## PXN, Paxillin in Gallus gallus

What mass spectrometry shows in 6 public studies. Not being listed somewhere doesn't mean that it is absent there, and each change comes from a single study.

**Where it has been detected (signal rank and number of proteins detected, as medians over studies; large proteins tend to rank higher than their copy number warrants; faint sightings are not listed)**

• embryonic fibroblasts; no. 330 of 2300 (1 study)
• bursa of Fabricius (Gallus gallus with Reticuloendotheliosis virus); no. 900 of 5600 (1 study)
• DF-1 cells; no. 930 of 2800 (1 study)
• DF-1 cells (Gallus gallus with Infectious bursal disease virus); no. 970 of 2900 (1 study)
• liver; no. 1500 of 5300 (1 study)
• DT40 cells; no. 2900 of 6100 (1 study)
• midbrain; no. 3200 of 5800 (1 study)